== RANBP1A, Ran-binding protein 1 homolog a, Arabidopsis thaliana ==

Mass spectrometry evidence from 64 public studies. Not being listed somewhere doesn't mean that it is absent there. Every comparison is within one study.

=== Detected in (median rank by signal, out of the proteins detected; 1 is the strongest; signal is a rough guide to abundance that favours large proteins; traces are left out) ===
mature pollen [#330 of 3700 (1 study)]
cell suspension culture [#420 of 4800 (1 study)]
dry seed [#540 of 2800 (1 study)]
whole plant [#690 of 4600 (5 studies, 490 to 920)]
cultured cells [#620 of 3500 (3 studies, 260 to 1000)]
rosette [#570 of 2500 (5 studies, 200 to 2300)]
embryo [#500 of 1900 (1 study)]
leaf epidermis (Arabidopsis thaliana with Fusarium graminearum) [#720 of 3600 (1 study)]
leaf [#700 of 2300 (14 studies, middle half 520 to 890)]
seedling [#940 of 3800 (16 studies, middle half 690 to 1200)]
seed [#670 of 1400 (3 studies, 370 to 1000)]
root [#1800 of 5700 (6 studies, 590 to 2400)]
shoot [#1700 of 4400 (5 studies, 650 to 2500)]
seedling (Arabidopsis thaliana with Actinacidiphila cocklensis) [#1300 of 2400 (1 study)]
leaf epidermis [#1600 of 3700 (1 study)]
seedling (Arabidopsis thaliana with Actinacidiphila bryophytorum) [#1300 of 2400 (1 study)]

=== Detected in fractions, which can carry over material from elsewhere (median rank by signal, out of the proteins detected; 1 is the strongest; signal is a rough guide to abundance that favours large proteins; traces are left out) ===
hypocotyl, cytosol [#110 of 2900 (1 study)]
germinating seed, heat-stable proteome [#48 of 490 (1 study)]
seedling, heat-stable proteome [#65 of 650 (1 study)]
cell suspension culture, soluble fraction [#300 of 6000 (1 study)]
cotyledon, soluble fraction [#170 of 1800 (1 study)]
leaf, soluble fraction [#160 of 790 (1 study)]
leaf, membranes [#300 of 2600 (1 study)]
hypocotyl, membranes [#200 of 910 (1 study)]
seed, monosomes [#1000 of 6300 (1 study)]
chloroplasts [#1000 of 3700 (1 study)]
seed, polysomes [#1800 of 6400 (1 study)]

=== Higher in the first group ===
roots of 14-day-old Arabidopsis thaliana seedlings grown on MS Gelzan plates | proUBQ10::sfGFP-MfnG (OMY-producing) vs wild type | 2.6x (n=3)
seeds of Arabidopsis thaliana Col-0 | 48 h vs 26 h after imbibition | 1.7x (n=3)
seeds of Arabidopsis thaliana Col-0 | 72 h vs 48 h after imbibition | 2.8x (n=3)
seeds of Arabidopsis thaliana accession Cvi-0 vs seeds of Arabidopsis thaliana accession Col-0 | Cvi-0 vs Col-0, imbibed seeds, monosomal fraction | 2.5x (n=3)
6-day-old Arabidopsis thaliana gun1-102 mutant seedlings | lincomycin vs untreated, in gun1-102 mutant | 1.5x (n=3)
shoots of 14-day-old Arabidopsis thaliana seedlings grown on MS Gelzan plates | proUBQ10::sfGFP-MfnG (OMY-producing) vs wild type | 1.8x (n=3)